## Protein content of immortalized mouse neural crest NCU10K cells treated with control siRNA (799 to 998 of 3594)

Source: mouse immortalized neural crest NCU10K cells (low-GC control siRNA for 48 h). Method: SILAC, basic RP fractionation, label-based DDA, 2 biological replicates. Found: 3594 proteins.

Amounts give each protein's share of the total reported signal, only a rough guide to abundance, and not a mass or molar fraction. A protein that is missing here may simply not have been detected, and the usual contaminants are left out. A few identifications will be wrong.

| Gene | Protein name | Amount (%) |
| --- | --- | --- |
| H1-4 | Histone H1.4 | 0.017 |
| Larp1 | La-related protein 1 | 0.017 |
| Sf3a3 | Splicing factor 3A subunit 3 | 0.017 |
| Crk | Adapter molecule crk | 0.017 |
| Ros1 | Proto-oncogene tyrosine-protein kinase ROS | 0.017 |
| Cast | Calpastatin | 0.017 |
| Lgmn | Legumain | 0.017 |
| Sf3b6 | Splicing factor 3B subunit 6 | 0.017 |
| Galk1 | Galactokinase | 0.017 |
| Mta2 | Metastasis-associated protein MTA2 | 0.017 |
| Eif5 | Eukaryotic translation initiation factor 5 | 0.017 |
| Naa15 | N-alpha-acetyltransferase 15, NatA auxiliary subunit | 0.017 |
| Rcc1 | Regulator of chromosome condensation | 0.017 |
| Nln | Neurolysin, mitochondrial | 0.016 |
| Apool | MICOS complex subunit Mic27 | 0.016 |
| Cox6c | Cytochrome c oxidase subunit 6C | 0.016 |
| Rab11b/Rab11a | Ras-related protein Rab-11B | 0.016 |
| Psph | Phosphoserine phosphatase | 0.016 |
| Rpl26 | Large ribosomal subunit protein uL24 | 0.016 |
| Bzw1 | eIF5-mimic protein 2 | 0.016 |
| Eif3k | Eukaryotic translation initiation factor 3 subunit K | 0.016 |
| Huwe1 | E3 ubiquitin-protein ligase HUWE1 | 0.016 |
| Pdxdc1 | Pyridoxal-dependent decarboxylase domain-containing protein 1 | 0.016 |
| Bzw2 | eIF5-mimic protein 1 | 0.016 |
| Nrp1 | Neuropilin-1 | 0.016 |
| Trpv4 | Transient receptor potential cation channel subfamily V member 4 | 0.016 |
| Fxr2 | RNA-binding protein FXR2 | 0.016 |
| Eno3 | Beta-enolase | 0.016 |
| Por | NADPH--cytochrome P450 reductase | 0.016 |
| Atp6v1e1 | V-type proton ATPase subunit E 1 | 0.016 |
| Tmed10 | Transmembrane emp24 domain-containing protein 10 | 0.016 |
| Slc25a11 | Mitochondrial 2-oxoglutarate/malate carrier protein | 0.016 |
| Hsd17b10 | 3-hydroxyacyl-CoA dehydrogenase type-2 | 0.016 |
| Snrnp70 | U1 small nuclear ribonucleoprotein 70 kDa | 0.016 |
| Bola2 | BolA-like protein 2 | 0.016 |
| Hnrnpll | Heterogeneous nuclear ribonucleoprotein L-like | 0.016 |
| Nnt | NAD(P) transhydrogenase, mitochondrial | 0.016 |
| Nudt5 | ADP-sugar pyrophosphatase | 0.016 |
| U2af1 | Splicing factor U2AF 35 kDa subunit | 0.016 |
| Tgfbi | Transforming growth factor-beta-induced protein ig-h3 | 0.016 |
| Sar1a | Small COPII coat GTPase SAR1A | 0.016 |
| Anxa7 | Annexin A7 | 0.016 |
| Ssr4 | Translocon-associated protein subunit delta | 0.016 |
| Ap2a2 | AP-2 complex subunit alpha-2 | 0.016 |
| Gas7 | Growth arrest-specific protein 7 | 0.016 |
| Ddx19a | ATP-dependent RNA helicase DDX19A | 0.016 |
| Fkbp8 | Peptidyl-prolyl cis-trans isomerase FKBP8 | 0.015 |
| Edc4 | Enhancer of mRNA-decapping protein 4 | 0.015 |
| Me1 | NADP-dependent malic enzyme | 0.015 |
| Usp9x | Ubiquitin carboxyl-terminal hydrolase 9X | 0.015 |
| Ttll12 | Tubulin--tyrosine ligase-like protein 12 | 0.015 |
| Uqcrfs1 | Cytochrome b-c1 complex subunit Rieske, mitochondrial | 0.015 |
| Cdc42 | Cell division control protein 42 homolog | 0.015 |
| Dync1li1 | Cytoplasmic dynein 1 light intermediate chain 1 | 0.015 |
| Ndufa4 | Cytochrome c oxidase subunit NDUFA4 | 0.015 |
| Eif3m | Eukaryotic translation initiation factor 3 subunit M | 0.015 |
| Afg2a | ATPase family gene 2 protein homolog A | 0.015 |
| Mrpl12 | Large ribosomal subunit protein bL12m | 0.015 |
| Acbd3 | Golgi resident protein GCP60 | 0.015 |
| Thoc2 | THO complex subunit 2 | 0.015 |
| Sbf1 | Myotubularin-related protein 5 | 0.015 |
| Dbnl | Drebrin-like protein | 0.015 |
| Nit2 | Omega-amidase NIT2 | 0.015 |
| Ubxn1 | UBX domain-containing protein 1 | 0.015 |
| Dek | Protein DEK | 0.015 |
| Lima1 | LIM domain and actin-binding protein 1 | 0.015 |
| Plaa | Phospholipase A-2-activating protein | 0.015 |
| Psme3 | Proteasome activator complex subunit 3 | 0.015 |
| Ppp1r7 | Protein phosphatase 1 regulatory subunit 7 | 0.015 |
| Ctbp2 | C-terminal-binding protein 2 | 0.015 |
| Hdac2 | Histone deacetylase 2 | 0.015 |
| Xrn2 | 5'-3' exoribonuclease 2 | 0.015 |
| Nup93 | Nuclear pore complex protein Nup93 | 0.015 |
| Thrap3 | Thyroid hormone receptor-associated protein 3 | 0.015 |
| Ifi202 | Interferon-activable protein 202 | 0.015 |
| Lasp1 | LIM and SH3 domain protein 1 | 0.015 |
| Aacs | Acetoacetyl-CoA synthetase | 0.015 |
| Tcea1 | Transcription elongation factor A protein 1 | 0.015 |
| Dpysl3 | Dihydropyrimidinase-related protein 3 | 0.015 |
| Ndufs3 | NADH dehydrogenase [ubiquinone] iron-sulfur protein 3, mitochondrial | 0.015 |
| Yap1 | Transcriptional coactivator YAP1 | 0.015 |
| Nudc | Nuclear migration protein nudC | 0.015 |
| Lmnb2 | Lamin-B2 | 0.015 |
| Txndc17 | Thioredoxin domain-containing protein 17 | 0.015 |
| Dut | Deoxyuridine 5'-triphosphate nucleotidohydrolase | 0.015 |
| Hsd17b12 | Very-long-chain 3-oxoacyl-CoA reductase | 0.015 |
| Letm1 | Mitochondrial proton/calcium exchanger protein | 0.015 |
| Cul1 | Cullin-1 | 0.015 |
| Fxr1 | RNA-binding protein FXR1 | 0.014 |
| Emilin1 | EMILIN-1 | 0.014 |
| Inppl1 | Phosphatidylinositol 3,4,5-trisphosphate 5-phosphatase 2 | 0.014 |
| Cndp2 | Cytosolic non-specific dipeptidase | 0.014 |
| Stom | Stomatin | 0.014 |
| Angptl2 | Angiopoietin-related protein 2 | 0.014 |
| Galnt2 | Polypeptide N-acetylgalactosaminyltransferase 2 | 0.014 |
| Rpl9 | Large ribosomal subunit protein uL6 | 0.014 |
| Ubr4 | E3 ubiquitin-protein ligase UBR4 | 0.014 |
| Ap2m1 | AP-2 complex subunit mu | 0.014 |
| Lamp1 | Lysosome-associated membrane glycoprotein 1 | 0.014 |
| Khdrbs1 | KH domain-containing, RNA-binding, signal transduction-associated protein 1 | 0.014 |
| Ap1b1 | AP-1 complex subunit beta-1 | 0.014 |
| Lman1 | Protein ERGIC-53 | 0.014 |
| Scp2 | Sterol carrier protein 2 | 0.014 |
| Lrrfip1 | Leucine-rich repeat flightless-interacting protein 1 | 0.014 |
| Abracl | Costars family protein ABRACL | 0.014 |
| Cops6 | COP9 signalosome complex subunit 6 | 0.014 |
| Suclg1 | Succinate--CoA ligase [ADP/GDP-forming] subunit alpha, mitochondrial | 0.014 |
| Cd81 | CD81 antigen | 0.014 |
| Eif3j2/Eif3j1 | Eukaryotic translation initiation factor 3 subunit J-B | 0.014 |
| Pfkl | ATP-dependent 6-phosphofructokinase, liver type | 0.014 |
| Get3 | ATPase GET3 | 0.014 |
| Cops3 | COP9 signalosome complex subunit 3 | 0.014 |
| Fam162a | Protein FAM162A | 0.014 |
| Vapa | Vesicle-associated membrane protein-associated protein A | 0.014 |
| Srprb | Signal recognition particle receptor subunit beta | 0.014 |
| Ndufb10 | NADH dehydrogenase [ubiquinone] 1 beta subcomplex subunit 10 | 0.014 |
| Papss1 | Bifunctional 3'-phosphoadenosine 5'-phosphosulfate synthase 1 | 0.014 |
| Uchl5 | Ubiquitin carboxyl-terminal hydrolase isozyme L5 | 0.014 |
| Larp4 | La-related protein 4 | 0.014 |
| Pgrmc2 | Membrane-associated progesterone receptor component 2 | 0.014 |
| Prkar1a | cAMP-dependent protein kinase type I-alpha regulatory subunit | 0.013 |
| Ssb | Lupus La protein homolog | 0.013 |
| Gfus | GDP-L-fucose synthase | 0.013 |
| Snx3 | Sorting nexin-3 | 0.013 |
| Asrgl1 | Isoaspartyl peptidase/L-asparaginase | 0.013 |
| Luc7l2 | Putative RNA-binding protein Luc7-like 2 | 0.013 |
| Bag6 | Large proline-rich protein BAG6 | 0.013 |
| Eif3h | Eukaryotic translation initiation factor 3 subunit H | 0.013 |
| Macroh2a1 | Core histone macro-H2A.1 | 0.013 |
| Chordc1 | Cysteine and histidine-rich domain-containing protein 1 | 0.013 |
| Fen1 | Flap endonuclease 1 | 0.013 |
| Igf2 | Insulin-like growth factor 2 | 0.013 |
| Sec23ip | SEC23-interacting protein | 0.013 |
| Tmed9 | Transmembrane emp24 domain-containing protein 9 | 0.013 |
| Mvp | Major vault protein | 0.013 |
| Gaa | Lysosomal alpha-glucosidase | 0.013 |
| Tpgs1 | Tubulin polyglutamylase complex subunit 1 | 0.013 |
| Usp14 | Ubiquitin carboxyl-terminal hydrolase 14 | 0.013 |
| Timm8a1 | Mitochondrial import inner membrane translocase subunit Tim8 A | 0.013 |
| Eea1 | Early endosome antigen 1 | 0.013 |
| Ubap2 | Ubiquitin-associated protein 2 | 0.013 |
| Srpk2 | SRSF protein kinase 2 | 0.013 |
| Them6 | Protein THEM6 | 0.013 |
| Hspa4l | Heat shock 70 kDa protein 4L | 0.013 |
| Raly | RNA-binding protein Raly | 0.013 |
| Pitpna | Phosphatidylinositol transfer protein alpha isoform | 0.013 |
| Stim1 | Stromal interaction molecule 1 | 0.013 |
| Psmd8 | 26S proteasome non-ATPase regulatory subunit 8 | 0.013 |
| Eif4e | Eukaryotic translation initiation factor 4E | 0.013 |
| Nasp | Nuclear autoantigenic sperm protein | 0.013 |
| Atp13a1 | Endoplasmic reticulum transmembrane helix translocase | 0.013 |
| Atxn2l | Ataxin-2-like protein | 0.013 |
| Atp1b3 | Sodium/potassium-transporting ATPase subunit beta-3 | 0.013 |
| Xpo5 | Exportin-5 | 0.013 |
| Smarcc1 | SWI/SNF complex subunit SMARCC1 | 0.013 |
| Rpl28 | Large ribosomal subunit protein eL28 | 0.013 |
| Apeh | Acylamino-acid-releasing enzyme | 0.013 |
| Actl6a | Actin-like protein 6A | 0.013 |
| Rbm39 | RNA-binding protein 39 | 0.013 |
| Xrcc5 | X-ray repair cross-complementing protein 5 | 0.013 |
| Dync1i2 | Cytoplasmic dynein 1 intermediate chain 2 | 0.013 |
| Rab18 | Ras-related protein Rab-18 | 0.013 |
| Ppp1r12a | Protein phosphatase 1 regulatory subunit 12A | 0.013 |
| Sec22b | Vesicle-trafficking protein SEC22b | 0.013 |
| Tra2b | Transformer-2 protein homolog beta | 0.013 |
| Srrt | Serrate RNA effector molecule homolog | 0.013 |
| Ndufab1 | Acyl carrier protein, mitochondrial | 0.013 |
| Bcap31 | B-cell receptor-associated protein 31 | 0.012 |
| Maoa | Amine oxidase [flavin-containing] A | 0.012 |
| Zyx | Zyxin | 0.012 |
| Sh3bgrl | Adapter Sh3bgrl | 0.012 |
| Ilk | Scaffold protein ILK | 0.012 |
| Emc1 | ER membrane protein complex subunit 1 | 0.012 |
| Snx2 | Sorting nexin-2 | 0.012 |
| Tax1bp3 | Tax1-binding protein 3 | 0.012 |
| Ccar1 | Cell division cycle and apoptosis regulator protein 1 | 0.012 |
| Crtap | Cartilage-associated protein | 0.012 |
| Eif2a | Eukaryotic translation initiation factor 2A | 0.012 |
| Atp5pb | ATP synthase peripheral stalk subunit b, mitochondrial | 0.012 |
| Edil3 | EGF-like repeat and discoidin I-like domain-containing protein 3 | 0.012 |
| Cops2 | COP9 signalosome complex subunit 2 | 0.012 |
| Atad3a | ATPase family AAA domain-containing protein 3A | 0.012 |
| Scpep1 | Retinoid-inducible serine carboxypeptidase | 0.012 |
| Cyc1 | Cytochrome c1, heme protein, mitochondrial | 0.012 |
| Acat2 | Acetyl-CoA acetyltransferase, cytosolic | 0.012 |
| Nans | N-acetylneuraminate-9-phosphate synthase | 0.012 |
| Fau | Ubiquitin-like FUBI-ribosomal protein eS30 fusion protein | 0.012 |
| Snrpc | U1 small nuclear ribonucleoprotein C | 0.012 |
| Ndufa9 | NADH dehydrogenase [ubiquinone] 1 alpha subcomplex subunit 9, mitochondrial | 0.012 |
| Actn1 | Alpha-actinin-1 | 0.012 |
| Gtf2i | General transcription factor II-I | 0.012 |
| Tomm40 | Mitochondrial import receptor subunit TOM40 homolog | 0.012 |
| Umps | Uridine 5'-monophosphate synthase | 0.012 |
| Cyb5b | Cytochrome b5 type B | 0.012 |
| Cnbp | CCHC-type zinc finger nucleic acid binding protein | 0.012 |
| Ndufv2 | NADH dehydrogenase [ubiquinone] flavoprotein 2, mitochondrial | 0.012 |
| Nmt1 | Glycylpeptide N-tetradecanoyltransferase 1 | 0.012 |
| Hnrnpdl | Heterogeneous nuclear ribonucleoprotein D-like | 0.012 |
| Nt5c | 5'(3')-deoxyribonucleotidase, cytosolic type | 0.012 |
| Jpt1 | Jupiter microtubule associated homolog 1 | 0.012 |